== Proteins of Rhizobium leguminosarum bv. phaseoli 4292 bacteroids from common bean root nodules ==

Bacteroids, the nitrogen-fixing form that rhizobia adopt inside root nodule cells, were purified on Percoll gradients from nodules of common bean (Phaseolus vulgaris) inoculated with Rhizobium leguminosarum bv. phaseoli 4292, and their soluble proteins were extracted. Unlike the swollen, terminally differentiated bacteroids of pea, bean bacteroids stay small and can regrow outside the nodule. Inside the nodule they reduce atmospheric N2 to ammonia for the plant, drawing on plant-supplied carbon such as dicarboxylates.

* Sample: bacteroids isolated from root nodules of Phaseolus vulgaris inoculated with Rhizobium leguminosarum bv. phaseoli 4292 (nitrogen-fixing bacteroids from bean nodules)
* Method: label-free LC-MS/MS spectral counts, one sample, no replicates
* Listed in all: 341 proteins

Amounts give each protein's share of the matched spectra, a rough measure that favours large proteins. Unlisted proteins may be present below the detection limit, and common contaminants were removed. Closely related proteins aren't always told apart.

Chaperonin GroEL (groL) [A0A2Z4YJA7]: 3.9%; ABC transporter substrate-binding protein (ELH90_02350) [A0A6P0DQU5]: 1.8%; Phosphonate ABC transporter substrate-binding protein (GUK36_26135) [A0A444HUQ4]: 1.4%; Tyrosinase (GGE66_006743) [A0A7W7E3W6]: 1.3%; BMP family ABC transporter substrate-binding protein (ELI19_22845) [A0ABD7PYX5]: 1%; Chaperone protein DnaK (dnaK) [O33528]: 0.95%; Carbohydrate ABC transporter substrate-binding protein (GUK36_09555) [A0A444I5M1]: 0.92%; Co-chaperonin GroES (cpn10-1) [O08344]: 0.9%; Alkaline phosphatase (ELI03_21705) [A0A4Q8XLH6]: 0.87%; Chaperonin GroEL 2 (groEL2) [Q9L691]: 0.84%; Parvulin-like PPIase (GUK36_34060) [A0A6P0DMK7]: 0.84%; Phasin (GGE66_006090) [A0A7W9ZYB1]: 0.81%; Extracellular solute-binding protein (DLJ82_2899) [A0A2Z4YGS2]: 0.81%; Fructose-bisphosphate aldolase (DLJ82_2169) [A0A2Z4YGZ9]: 0.75%; Putative multiple sugar transport system substrate-binding protein (GGE66_006024) [A0A7Z0IYH0]: 0.75%; ATP synthase subunit alpha (atpA) [A0A6P0DFP9]: 0.72%; Peptide ABC transporter substrate-binding protein (B5P46_16770) [A0A4Q1TXF0]: 0.72%; Nitrogenase iron protein (GGE66_006889) [A0A7X0A261]: 0.69%; Carbohydrate ABC transporter substrate-binding protein (ELH90_02125) [A0A7M3DPJ0]: 0.69%; Sugar ABC transporter substrate-binding protein (EHI47_01040) [A0A444IDU7]: 0.69%; Extracellular solute-binding, 3 family protein (DLJ82_0923) [A0A2Z4YC74]: 0.66%; Bacterial extracellular solute-binding family protein (DLJ82_1506) [A0A2Z4YCE6]: 0.66%; Beta-ketothiolase (GR204_19850) [A0A6P0B931]: 0.66%; Glycerophosphodiester phosphodiesterase (GUK36_18445) [A0A444ILI8]: 0.64%; BON domain-containing protein (GUK36_31650) [A0A444IEQ3]: 0.64%.
Elongation factor G (fusA) [A0A2Z4Y8Z1]: 0.64%; DNA-binding protein HRL53 (P02348): 0.64%; Polyribonucleotide nucleotidyltransferase (pnp) [A0A3S3WH55]: 0.61%; Glyceraldehyde-3-phosphate dehydrogenase (epd) [A0A2K9Z7Z0]: 0.61%; Nitrogenase molybdenum-iron protein beta chain (GGE66_006885) [A0A7W9ZZT6]: 0.61%; Amino acid ABC transporter substrate-bindnig protein (BA011_06185) [A0A1B1C6D6]: 0.58%; DNA-directed RNA polymerase subunit beta' (rpoC) [A0A179BYT6]: 0.58%; Phosphonate ABC transporter, periplasmic phosphonate binding protein (DLJ82_3153) [A0A2Z4YGZ0]: 0.58%; Pyrophosphate--fructose 6-phosphate 1-phosphotransferase (pfp) [A0A2Z4YDM1]: 0.58%; Aconitate hydratase (BMW22_23065) [A0A1L3ZEW3]: 0.58%; Fructose import binding protein FrcB (frcB) [A0A2K9YX40]: 0.55%; Cytochrome P450 (GGE66_006429) [A0A7X0DW49]: 0.55%; Acetyltransferase component of pyruvate dehydrogenase complex (GUK36_27430) [A0A6P0DNN9]: 0.55%; Succinate--CoA ligase (sucD) [A0A179BZ23]: 0.55%; Phosphoenolpyruvate carboxykinase (ATP) (pckA) [A0A6P0B6K0]: 0.55%; ABC transporter substrate-binding protein (ELH90_25605) [A0A444IG47]: 0.52%; Aldo/keto reductase (GUK36_21675) [A0A6P0DKG2]: 0.52%; Succinate--CoA ligase (sucC) [A0A2Z4YG08]: 0.52%; ABC transporter substrate-binding protein (A4U53_19940) [A0A179BUD8]: 0.52%; Simple sugar transport system substrate-binding protein (GGE66_005354) [A0A7W9ZX04]: 0.52%; Glucose-6-phosphate isomerase (pgi) [A0A6P0BEV1]: 0.52%; L-cystine-binding protein TcyA (tcyA) [A0A2K9Z9M3]: 0.52%; Extracellular solute-binding protein (GUK36_11370) [A0A6P0DAD3]: 0.52%; Citrate synthase (gltA) [A0A3S3XZR3]: 0.49%; Glutathione-dependent peroxiredoxin (GGE66_006469) [A0A7W9ZZ10]: 0.49%.
DUF2059 domain-containing protein (DLJ82_0871) [A0A2Z4YB15]: 0.49%; ATP synthase subunit beta (atpD) [A0A444HJ11]: 0.49%; Transketolase (tktA) [A0A2K9Z7V2]: 0.49%; Hsp20 family protein (GUK36_31675) [A0A444IER4]: 0.49%; Thioredoxin (DLJ82_7223) [A0A2Z4YTI3]: 0.46%; Pyruvate dehydrogenase E1 component subunit beta (pdhB) [A0A2K9Z1V2]: 0.46%; sn-glycerol-3-phosphate-binding periplasmic protein UgpB (EHI47_15190) [A0A444I0B0]: 0.46%; Sulfate ABC transporter substrate-binding protein (GUK36_31830) [A0A444IET1]: 0.46%; Formaldehyde dehydrogenase, glutathione-independent (fdhA) [A0A6P0DEF3]: 0.43%; Uncharacterized protein (GGE66_006771) [A0A7W9ZZL8]: 0.43%; Branched-chain amino acid ABC transporter substrate-binding protein (EHI47_19120) [A0A444HWT3]: 0.43%; Glutamine synthetase (GGE16_002423) [A0AAE2SX47]: 0.43%; Lipoprotein (GUK36_11530) [A0A6P0DF31]: 0.43%; Pyruvate dehydrogenase E1 component subunit alpha (pdhA) [A0A1B1C6N2]: 0.4%; Phytase-like domain-containing protein (GUK36_25550) [A0A6P0DLC9]: 0.4%; Protein FixA (GGE66_006463) [A0A7X0DX25]: 0.4%; Malate dehydrogenase (mdh) [A0A179C0K7]: 0.4%; Peptidyl-prolyl cis-trans isomerase (GGE16_002409) [A0A7Z0DUP8]: 0.4%; Nucleoside diphosphate kinase (ndk) [A0A154INP4]: 0.38%; Aldo/keto reductase (GR257_01345) [A0A7K3V9V7]: 0.38%; Substrate-binding domain-containing protein (GUK36_11760) [A0A6P0DAX9]: 0.38%; Choline ABC transporter substrate-binding protein (choX) [A0A444IGK2]: 0.38%; D-xylose-binding periplasmic protein (A4U53_02950) [A0A179BSB5]: 0.38%; UTP--glucose-1-phosphate uridylyltransferase (A4U53_05270) [A0A179BGC6]: 0.38%; NifX-associated nitrogen fixation protein (D2JUE5): 0.38%.
30S ribosomal protein S1 (GGE16_005419) [A0AAE2MQ84]: 0.38%; Elongation factor Tu (tuf) [A0A3S4AC90]: 0.38%; ABC transporter permease (A4U53_12580) [A0A179BZP6]: 0.38%; Putative fused malic enzyme oxidoreductase (maeB) [A0A2K9Z3K8]: 0.35%; Transaldolase (talB) [A0A2K9Z8U3]: 0.35%; Transporter substrate-binding domain-containing protein (GUK36_18950) [A0A444HVJ1]: 0.35%; Phosphoglycerate kinase (A4A59_019115) [A0ACD5F1V6]: 0.35%; Superoxide dismutase (HFO42_34305) [A0AAJ1AGX5]: 0.35%; Nitrogenase iron protein (A0A7W9ZYY4): 0.35%; Glutathione-dependent peroxiredoxin (BA011_00545) [A0A1B1C3L8]: 0.32%; Elongation factor Ts (tsf) [A0A7K3V9K2]: 0.32%; Protein GrpE (grpE) [A0A3S3XXM4]: 0.32%; phosphoserine transaminase (DLJ82_2119) [A0A2Z4YGU2]: 0.32%; Electron transfer flavoprotein subunit beta (CUJ84_Chr004322) [A0A2K9Z8R2]: 0.32%; DUF1775 domain-containing protein (GUK36_05230) [A0A6P0DBQ3]: 0.32%; Alkaline phosphatase (CUJ84_Chr001446) [A0A2K9Z168]: 0.32%; Multifunctional 2',3'-cyclic-nucleotide 2'-phosphodiesterase/5'-nucleotidase/3'-nucleotidase (A4A59_14675) [A0A154IKV5]: 0.32%; Probable branched-chain-amino-acid aminotransferase (GUK36_16945) [A0A444IMX7]: 0.32%; Isocitrate dehydrogenase (A4U53_28695) [A0A179BHY6]: 0.32%; Thiamine pyrimidine synthase (BMW22_01400) [A0A1L3Z4I8]: 0.32%; Autoinducer 2 ABC transporter substrate-binding protein (EHI47_17850) [A0A444HYB0]: 0.29%; Serine hydroxymethyltransferase (glyA) [A0A179B866]: 0.29%; Esterase-like activity of phytase family protein (GUK36_05500) [A0A6P0D7R1]: 0.29%; Extracellular solute-binding protein (GUK36_08255) [A0A444IKE1]: 0.29%; Dihydrolipoyl dehydrogenase (DLJ82_0451) [A0A2Z4YC07]: 0.29%.
Alanine dehydrogenase (DLJ82_0215) [A0A2Z4YBX0]: 0.29%; 5'-nucleotidase, C-terminal domain family protein (A0A2Z4Y9H9): 0.29%; 2,3-bisphosphoglycerate-dependent phosphoglycerate mutase (A0A179BSB3): 0.29%; Probable sugar-binding periplasmic protein (CUJ84_Chr001589) [A0A2K9Z162]: 0.29%; BMP family ABC transporter substrate-binding protein (DLJ82_0557) [A0A2Z4YAA1]: 0.29%; OmpA family protein (GUK36_04320) [A0A444I6P7]: 0.29%; Chaperone protein ClpB (clpB) [A0A7M3E047]: 0.29%; 3-isopropylmalate dehydrogenase (leuB) [A0A7M3E262]: 0.29%; Periplasmic binding protein domain family protein (DLJ82_3494) [A0A2Z4YLW3]: 0.26%; Dihydrolipoyllysine-residue succinyltransferase component of 2-oxoglutarate dehydrogenase complex (A4U53_12290) [A0A179C026]: 0.26%; Nitrogenase molybdenum-iron protein alpha chain (GGE66_006888) [A0A7X0A164]: 0.26%; Catalase-peroxidase (katG) [A0AAE2MPV3]: 0.26%; Uncharacterized protein (GGE66_006866) [A0A7W6YVV6]: 0.26%; EF-hand domain-containing protein (GUK36_27345) [A0A6P0DJG6]: 0.26%; Substrate-binding domain-containing protein (ELH90_14510) [A0A6P0D8B4]: 0.26%; EF-hand domain-containing protein (GUK36_31735) [A0A444IEU6]: 0.26%; PRC-barrel domain containing protein (EHI47_22170) [A0A444HU99]: 0.26%; Tellurite resistance TerB family protein (DLJ82_2379) [A0A2Z4YFC3]: 0.26%; Phasin (GGE66_006768) [A0A7W6YVG8]: 0.26%; DUF3597 domain-containing protein (ELH90_12000) [A0A6P0DMI3]: 0.26%; Putrescine-binding periplasmic protein (A4U53_28995) [A0A179BHP5]: 0.26%; ABC transporter permease (CUJ84_pRLN2000369) [A0A2K9ZF76]: 0.26%; 2-oxoglutarate dehydrogenase E1 component (DLJ82_2677) [A0A2Z4YGA7]: 0.26%; Bacterial extracellular solute-binding family protein (DLJ82_7010) [A0A2Z4YUA2]: 0.26%; Beta sliding clamp (B5P46_04230) [A0A4Q1U8J5]: 0.26%.
Nitrogenase protein alpha chain (DLJ82_7629) [A0A2Z4YRC6]: 0.23%; Sugar ABC transporter substrate-binding protein (A4U53_26550) [A0A179BK64]: 0.23%; Ferredoxin-like protein in nif region (GGE66_006457) [A0A7X0A0B9]: 0.23%; Peptidyl-prolyl cis-trans isomerase (GGI64_000469) [A0A7Z0DU78]: 0.23%; Phasin (ELI19_02020) [A0ABD7PM73]: 0.23%; Large ribosomal subunit protein bL12 (rplL) [A0A4Q1U6T9]: 0.23%; Aspartyl/glutamyl-tRNA(Asn/Gln) amidotransferase subunit B (gatB) [A0A7Z0IWF9]: 0.23%; ABC transporter substrate-binding protein (A4U53_33870) [A0A179BD53]: 0.23%; Rhamnose ABC transporter substrate-binding protein (A4A59_09325) [A0A154IRU4]: 0.23%; 4-hydroxyphenylpyruvate dioxygenase (A4U53_09565) [A0A179BB31]: 0.23%; Adenosylhomocysteinase (ahcY) [A0A7W9ZYM2]: 0.23%; Universal stress protein (ELH90_15970) [A0A7M3DWH4]: 0.23%; Phosphatase PAP2 family protein (GUK36_16170) [A0A444IMF7]: 0.23%; Bacterial extracellular solute-binding family protein (DLJ82_5581) [A0A2Z4YRW7]: 0.23%; Accessory factor UbiK family protein (A4A59_31205) [A0A154IB57]: 0.23%; C-terminal processing peptidase family protein (ctpA) [A0A2K9Z9R8]: 0.23%; Lytic transglycosylase (CUJ84_Chr003193) [A0A2K9Z5K8]: 0.23%; D-3-phosphoglycerate dehydrogenase (A4U53_21860) [A0A179BRP3]: 0.23%; DUF2125 domain-containing protein (GUK36_14705) [A0A6P0DEQ1]: 0.2%; FtsP/CotA-like multicopper oxidase with cupredoxin domain (GGE66_006309) [A0A7W6YUV4]: 0.2%; Aminopeptidase (GR257_07740) [A0A7K3VC59]: 0.2%; Tripartite tricarboxylate transporter substrate binding protein (EHI47_37055) [A0A3S3Y7U2]: 0.2%; Phosphate-specific transport system accessory protein PhoU (phoU) [A0A444HQ32]: 0.2%; Aminotransferase (GGE16_003266) [A0AAE2SWX8]: 0.2%; D-hydantoinase/dihydropyrimidinase (DLJ82_1945) [A0A2Z4YHE5]: 0.2%.
DsbA family protein (ELH90_03810) [A0A444HK80]: 0.2%; Putative Inositol 2-dehydrogenase (idhA) [A0A2Z4YDA9]: 0.2%; Osmoprotectant transport system substrate-binding protein (GGE66_002454) [A0A7W9ZRH4]: 0.2%; CBS domain family protein (DLJ82_6260) [A0A2Z4YSG8]: 0.2%; Inosine-5'-monophosphate dehydrogenase (guaB) [A0A2Z4YM58]: 0.2%; Glutathione peroxidase (A4A59_27610) [A0A154ID59]: 0.2%; Tripartite tricarboxylate transporter substrate binding protein BugD (A4A59_34575) [A0A154I8N5]: 0.2%; ABC transporter substrate-binding protein (A4U53_03490) [A0A179BKX0]: 0.2%; Probable sugar-binding periplasmic protein (GGE66_003371) [A0A7X0DVG7]: 0.2%; 3-oxoacyl-[acyl-carrier-protein] synthase 1 (fabB) [A0A6P0DEE7]: 0.2%; Alkaline phosphatase (GR204_20920) [A0A6P0B970]: 0.2%; FMN reductase (GR204_28900) [A0A6P0BDF7]: 0.17%; Extracellular solute-binding protein (GUK36_11150) [A0A6P0DDM1]: 0.17%; Homeobox protein YbgS (ELH90_38065) [A0A444I2Z8]: 0.17%; Osmotically inducible protein OsmC (GGE16_004798) [A0AAE2MNL5]: 0.17%; Glutathione hydrolase proenzyme (ggt) [A0AAJ1A9K6]: 0.17%; Alanine--tRNA ligase (alaS) [A0AAJ1ABA2]: 0.17%; UDP-glucose 6-dehydrogenase (ELI19_16340) [A0ABD7PV10]: 0.17%; DUF937 domain-containing protein (A4U53_33110) [A0A179BE85]: 0.17%; NADH-quinone oxidoreductase subunit E (GUK36_28685) [A0A444IK78]: 0.17%; Aldehyde dehydrogenase (ald1) [A0A2Z4YFJ4]: 0.17%; Aldo/keto reductase (DLJ82_3451) [A0A2Z4YKU5]: 0.17%; Small ribosomal subunit protein uS7 (rpsG) [A0A2K9Z0Z7]: 0.17%; Calcium-binding lectin RapA2 (rapA) [A0A2K9ZJ39]: 0.17%; Invasion associated locus B family protein (GR257_01895) [A0A7K3V8V9]: 0.17%.
Prolyl oligopeptidase family serine peptidase (GUK36_17110) [A0A444I7P8]: 0.17%; Phasin family protein (A4U53_35410) [A0A179BAD9]: 0.17%; 6-phosphogluconate dehydrogenase, decarboxylating (BMW22_06975) [A0A1L3Z6W1]: 0.17%; Argininosuccinate synthase (argG) [A0A154INP0]: 0.17%; YbgF trimerisation domain-containing protein (GUK36_21345) [A0A6P0DJV1]: 0.17%; Gfo/Idh/MocA family oxidoreductase (GR257_05125) [A0A7K3VBL6]: 0.17%; Ketol-acid reductoisomerase (NADP(+)) (ilvC) [A0A179BGN2]: 0.17%; Electron transfer flavoprotein subunit alpha (GGE16_005319) [A0AAE2T066]: 0.17%; TldD/PmbA family protein (ELH90_02815) [A0A7M3DPW5]: 0.17%; Alpha-1,4-digalacturonate transport system substrate-binding protein (GGE66_005336) [A0A7X0DV23]: 0.14%; DUF1508 domain-containing protein (A4U53_05555) [A0A179BHJ1]: 0.14%; Bacterioferritin (bfr) [A0A179BJD7]: 0.14%; Translation initiation factor IF-3 (infC) [A0A1L3ZDH9]: 0.14%; Iron ABC transporter substrate-binding protein (EHI47_08955) [A0A444I652]: 0.14%; Transcription termination/antitermination protein NusA (nusA) [A0A7W9ZTI8]: 0.14%; phosphoglucomutase (alpha-D-glucose-1,6-bisphosphate-dependent) (GGI64_003833) [A0A7Z0E0K4]: 0.14%; Osmotically-inducible protein OsmY (GGE66_006290) [A0A7W7E3V8]: 0.14%; Cold-shock protein (A4A59_013270) [A0ACD5EYX4]: 0.14%; Adenylate kinase (adk) [A0ABD7PPT7]: 0.14%; Inositol-1-monophosphatase (GUK36_11170) [A0A6P0DA96]: 0.14%; Putative phosphonate metabolism protein (DLJ82_3150) [A0A2Z4YH49]: 0.14%; dITP/XTP pyrophosphatase (BMW22_19985) [A0A1L3ZD41]: 0.14%; Tripartite-type tricarboxylate transporter receptor subunit TctC (GGI64_004030) [A0A7Z0E0R7]: 0.14%; Ohr subfamily peroxiredoxin (GGE16_000994) [A0AAE2MGF7]: 0.14%; Single-stranded DNA-binding protein (EHI47_21640) [A0A444HUZ8]: 0.14%.
Large ribosomal subunit protein bL9 (rplI) [A0A7Z0DW27]: 0.14%; Aldo/keto reductase (GUK36_20065) [A0A444IFE7]: 0.14%; Protein FixC (GGE66_006461) [A0A7X0DYK0]: 0.14%; Phosphate acetyl/butaryl transferase family protein (DLJ82_3385) [A0A2Z4YHN6]: 0.14%; SIMPL domain-containing protein (DLJ82_1545) [A0A2Z4YEV7]: 0.14%; Alpha/beta hydrolase family protein (DLJ82_0915) [A0A2Z4YBH0]: 0.14%; 2-dehydro-3-deoxy-phosphogluconate aldolase (eda) [A0A2K9Z893]: 0.14%; DNA-directed RNA polymerase subunit beta (rpoB) [A0A2K9Z104]: 0.14%; Large ribosomal subunit protein uL3 (rplC) [A0A1B1C5S1]: 0.14%; Enoyl-[acyl-carrier-protein] reductase (fabI) [A0A2K9YYP7]: 0.14%; Extracellular solute-binding protein (GUK36_28390) [A0A444IIH9]: 0.14%; O-acetylhomoserine aminocarboxypropyltransferase (B5P46_11295) [A0A4Q1UDV6]: 0.14%; Sugar phosphate isomerase/epimerase (ELI03_11910) [A0A4Q8XZE7]: 0.14%; Amino acid ABC transporter substrate-binding protein (A4A59_22815) [A0A154IG98]: 0.14%; aldehyde dehydrogenase (NAD(+)) (GUK36_21945) [A0A6P0DJF5]: 0.14%; Probable periplasmic serine endoprotease DegP-like (ELH90_06225) [A0A7M3DRM2]: 0.14%; Protein translocase subunit SecA (secA) [A0A7M3E070]: 0.14%; Transcriptional regulator with XRE-family HTH domain (GGE66_002587) [A0A7W9ZU11]: 0.14%; Alpha-2-macroglobulin N-terminal region family protein (DLJ82_7155) [A0A2Z4YX29]: 0.14%; DUF4170 domain-containing protein (B5P46_07125) [A0A2Z4YJS1]: 0.12%; ATP-dependent Clp protease proteolytic subunit (clpP) [A0A179B8C1]: 0.12%; NAD(P)H-quinone oxidoreductase (CUJ84_Chr000970) [A0A2K9YZI2]: 0.12%; BMP family ABC transporter substrate-binding protein (CUJ84_pRLN5000118) [A0A2K9ZIX7]: 0.12%; Cell division coordinator CpoB (cpoB) [A0A2Z4YGL8]: 0.12%; Transcription termination factor Rho (rho) [A0A2Z4YIY2]: 0.12%.
Amino acid ABC transporter substrate-binding protein (ELH90_03585) [A0A7M3DQC7]: 0.12%; GMP synthase [glutamine-hydrolyzing] (guaA) [A0A444HZ87]: 0.12%; Glutamyl-tRNA(Gln) amidotransferase subunit A (gatA) [A0A444I5F4]: 0.12%; YdgA family protein (GR257_04950) [A0A7K3VAT8]: 0.12%; BON domain-containing protein (ELH90_15885) [A0A7M3DWC9]: 0.12%; Aldehyde dehydrogenase family protein (ELH90_19835) [A0A7M3DYG2]: 0.12%; Uncharacterized protein (GGE66_006744) [A0A7W7E425]: 0.12%; Small ribosomal subunit protein uS3 (rpsC) [A0A7W9ZQU6]: 0.12%; Ferredoxin III (GGE66_006882) [A0A7W9ZZU3]: 0.12%; Tripartite tricarboxylate transporter substrate binding protein (ELI19_17865) [A0ABD7PV28]: 0.12%; Pyruvate dehydrogenase E1 component subunit beta (GGE16_002543) [A0AAE2SX84]: 0.12%; Peptidylprolyl isomerase (A4A59_010295) [A0ACD5FAG5]: 0.12%; SMP-30/gluconolactonase/LRE family protein (ELI03_02690) [A0A4Q8XVC8]: 0.12%; Large ribosomal subunit protein uL4 (rplD) [A0A7Z0IWF1]: 0.12%; NAD(P)-dependent alcohol dehydrogenase (ELI19_13690) [A0ABD7PUB1]: 0.12%; Ribosome maturation factor RimP (rimP) [A0A2Z4YJV1]: 0.12%; Cytochrome P450/ferredoxin (GGE66_006430) [A0A7X0DW87]: 0.12%; Pentapeptide repeats (8 copies) family protein (DLJ82_4389) [A0A2Z4YNH3]: 0.12%; ABC transporter substrate-binding protein (A4A59_06575) [A0A154IT80]: 0.12%; Response regulator (A4U53_24360) [A0A179BPC8]: 0.12%; Pimeloyl-ACP methyl ester carboxylesterase (GGE66_006754) [A0A7X0A096]: 0.12%; 6-phosphogluconate dehydrogenase (Decarboxylating) (BA011_16065) [A0A1B1CBE1]: 0.12%; Methionine adenosyltransferase (BMW22_19935) [A0A1L3ZD33]: 0.12%; cysteine synthase (BMW22_20170) [A0A1L3ZDD4]: 0.12%; Integration host factor subunit beta (BMW22_19765) [A0A1L3ZGZ9]: 0.12%.
Tol-Pal system protein TolB (tolB) [A0A2K9Z7N8]: 0.12%; Arginine biosynthesis bifunctional protein ArgJ (argJ) [A0A2K9Z8Q9]: 0.12%; Putative rhizopine-binding protein (mocB) [A0A2K9Z9W4]: 0.12%; Amino acid ABC transporter (CUJ84_pRLN5000143) [A0A2K9ZIW0]: 0.12%; Dihydrolipoyl dehydrogenase (DLJ82_2670) [A0A2Z4YFZ9]: 0.12%; NADP-dependent oxidoreductase domain-containing protein (DLJ82_2549) [A0A2Z4YJC5]: 0.12%; Ubiquinol-cytochrome c reductase iron-sulfur subunit (petA) [A0A2K9Z654]: 0.12%; Universal stress protein (EHI47_30620) [A0A444HMV3]: 0.12%; ABC transporter substrate-binding protein (GR257_18530) [A0A7K3VL47]: 0.12%; Beta-alanine--pyruvate transaminase (GGE66_006561) [A0A7W9ZZ66]: 0.12%; Probable sugar-binding periplasmic protein (ELH90_18480) [A0A7M3DXN8]: 0.12%; UPF0173 metal-dependent hydrolase ELH90_11375 (ELH90_11375) [A0A7M3DU97]: 0.12%; NADH-quinone oxidoreductase (EHI47_26060) [A0A444HRC8]: 0.12%; Dihydroxy-acid dehydratase (ilvD) [A0A7M3DSM1]: 0.12%; 2-keto-4-pentenoate hydratase (ELH90_31295) [A0A7M3DKX7]: 0.12%; Co-chaperonin GroES (cpn10-2) [Q9L692]: 0.12%; DNA-directed RNA polymerase subunit alpha (rpoA) [A0A6P0BB36]: 0.12%; M24 family metallopeptidase (GUK36_08705) [A0A444I8Y1]: 0.12%; Alcohol dehydrogenase 2 (GUK36_09020) [A0A444I966]: 0.12%; O-succinylhomoserine sulfhydrylase (metZ) [A0A4Q8XUI7]: 0.12%; Probable phosphoketolase (GUK36_31700) [A0A444IER3]: 0.12%; Lon protease (lon) [A0AAJ1EGI1]: 0.087%; Acyl carrier protein AcpP (acpP) [Q9RG22]: 0.087%; P-II family nitrogen regulator (A4A59_010205) [A0ACD5FAE8]: 0.087%; Phosphoribosylformylglycinamidine synthase subunit PurL (purL) [A0ABD7PRL5]: 0.087%.
methylmalonate-semialdehyde dehydrogenase (CoA acylating) (ELI19_02055) [A0ABD7PM20]: 0.087%; Homospermidine synthase (HFO42_17295) [A0AAJ1EEM0]: 0.087%; Beta-ketothiolase (A4A59_32320) [A0A154IAY9]: 0.087%; Inorganic pyrophosphatase (ppa) [A0AAJ1A3T9]: 0.087%; ATP-dependent protease ATPase subunit HslU (hslU) [A0A7Z0DZT2]: 0.087%; Transcriptional regulator (GGE66_006798) [A0A7X0DYW9]: 0.087%; Electron transfer flavoprotein alpha subunit (GGE66_006462) [A0A7X0DW51]: 0.087%; Cytochrome P450 (GGE66_006432) [A0A7X0DW42]: 0.087%; Cytochrome P450 (GGE66_006472) [A0A7X0A0D4]: 0.087%; Lipocalin-like domain-containing protein (GGE66_006308) [A0A7X0DYE6]: 0.087%; Nitrogen fixation protein NifT (GGE66_006455) [A0A7W9ZYZ6]: 0.087%; Small ribosomal subunit protein uS17 (rpsQ) [A0A154IIB3]: 0.087%; PTS fructose transporter subunit IIA (A4A59_07690) [A0A154IRA7]: 0.087%; 3-methylmercaptopropionyl-CoA dehydrogenase (GGI64_002648) [A0A7Z0DZA9]: 0.087%; 5-aminolevulinate synthase (GGE66_004825) [A0A7X0DVJ3]: 0.087%; Rop-like family nitrogen fixation protein (GGE66_006883) [A0A7W9ZZT1]: 0.087%; Terpenoid/isoprenoid biosynthesis protein (GGE66_006434) [A0A7W9ZZN9]: 0.087%; Acetoacetyl-CoA reductase (GGE66_004874) [A0A7W9ZWR3]: 0.087%; Ribose transport system substrate-binding protein (GGE66_006499) [A0A7W7E2Q3]: 0.087%; Transcriptional regulator with XRE-family HTH domain (GGE66_006084) [A0A7W6YTH2]: 0.087%; 2-dehydropantoate 2-reductase (ELH90_08310) [A0A7M3DSM9]: 0.087%; DUF2934 domain-containing protein (GUK36_34650) [A0A444IGE6]: 0.087%; 3-mercaptopyruvate sulfurtransferase (DLJ82_0224) [A0A2Z4Y9B0]: 0.087%; Protein YciF (yciF) [A0A2K9ZBE3]: 0.087%; Small ribosomal subunit protein uS8 (rpsH) [A0A2K9Z166]: 0.087%.
Pyruvate kinase (BMW22_25305) [A0A1L3ZFT3]: 0.087%; Cold-shock protein (BA011_26545) [A0A1B1CHV3]: 0.087%; 2-dehydro-3-deoxyphosphooctonate aldolase (kdsA) [A0A179BG17]: 0.087%; Cysteine desulfurase (GGE66_006465) [A0A7W9ZZ26]: 0.087%; PrkA family serine protein kinase (B5P46_18165) [A0A4Q1TYN9]: 0.087%; Uncharacterized protein (GGE66_006773) [A0A7W6YVR2]: 0.087%; Uncharacterized protein (GGE66_006772) [A0A7W6YVE9]: 0.087%; NifU family protein (DLJ82_3376) [A0A2Z4YK10]: 0.087%; DUF937 domain-containing protein (DLJ82_3836) [A0A2Z4YJ80]: 0.087%; M3 family oligoendopeptidase (DLJ82_2278) [A0A2Z4YF28]: 0.087%; DUF883 family protein (DLJ82_2073) [A0A2Z4YE55]: 0.087%; 3-demethylubiquinone-9 3-methyltransferase family protein (DLJ82_1158) [A0A2Z4YBV9]: 0.087%; DNA gyrase subunit B (gyrB) [A0A2K9ZA13]: 0.087%; NAD-specific glutamate dehydrogenase (gdh) [A0A2K9Z9X4]: 0.087%; Putative Xaa-Pro dipeptidase (CUJ84_Chr003356) [A0A2K9Z636]: 0.087%; Small ribosomal subunit protein uS5 (rpsE) [A0A2K9Z127]: 0.087%; Antibiotic biosynthesis monooxygenase (BMW22_01565) [A0A1L3Z4B5]: 0.087%; AP endonuclease (A4A59_06430) [A0A154ITH0]: 0.087%; enoyl-CoA hydratase (A4A59_10930) [A0A154IQB4]: 0.087%; Cold shock domain-containing protein (cspC) [A0A154IDP2]: 0.087%; Zn-dependent hydrolase (A4A59_25700) [A0A154IDL4]: 0.087%; Putative nitrogen fixation protein (GGE66_006764) [A0A7W7E482]: 0.087%; Acetylglutamate kinase (argB) [A0A2Z4YLQ3]: 0.087%; Basic membrane family protein (DLJ82_6466) [A0A2Z4YSI0]: 0.087%; Glutathione S-transferase family protein (GUK36_16730) [A0A444HQP7]: 0.087%.
Beta-ketoacyl-ACP synthase (ELI03_12035) [A0A4Q8Y8H1]: 0.087%; Adenine phosphoribosyltransferase (apt) [A0A7W6YVD8]: 0.087%; ABC transporter substrate-binding protein (ELH90_12560) [A0A7M3DUU2]: 0.087%; Extracellular solute-binding protein (GUK36_20765) [A0A6P0DIH8]: 0.087%; Ferredoxin (GUK36_22125) [A0A6P0DGN8]: 0.087%; Dihydrofolate reductase (ELH90_16605) [A0A6P0D8Q7]: 0.087%; M20/M25/M40 family metallo-hydrolase (GR204_23180) [A0A6P0BD94]: 0.087%; Inositol monophosphatase (ELI03_11050) [A0A4Q8XZ66]: 0.087%; CBS domain-containing protein (ELH90_00095) [A0A444I264]: 0.087%; LPS ABC transporter substrate-binding protein LptA (A0A4Q8XU93): 0.087%; ABC transporter substrate-binding protein (ELI03_24740) [A0A4Q8XT28]: 0.087%; RidA family protein (B5P46_17845) [A0A4Q1TXT9]: 0.087%; Large ribosomal subunit protein bL19 (rplS) [A0A444P687]: 0.087%; Sugar ABC transporter substrate-binding protein (ELH90_30550) [A0A444IPG7]: 0.087%; Probable periplasmic serine endoprotease DegP-like (GUK36_08540) [A0A444IKG3]: 0.087%; Cobaltochelatase subunit CobS (GGI64_003585) [A0A7Z0E032]: 0.087%.

The chaperonins GroEL and GroES and the chaperone DnaK are near the top, alongside many periplasmic substrate-binding proteins of ABC transporters for sugars, amino acids, peptides and phosphonates. The nitrogenase iron protein and the molybdenum-iron protein beta chain rank among the abundant proteins, and so do TCA-cycle enzymes such as citrate synthase, aconitase and succinyl-CoA ligase. A phasin of polyhydroxybutyrate storage granules is also prominent. The values are each protein's percentage share of the total proteome mass, not absolute amounts. Because only soluble proteins were extracted, integral membrane proteins are likely under-represented.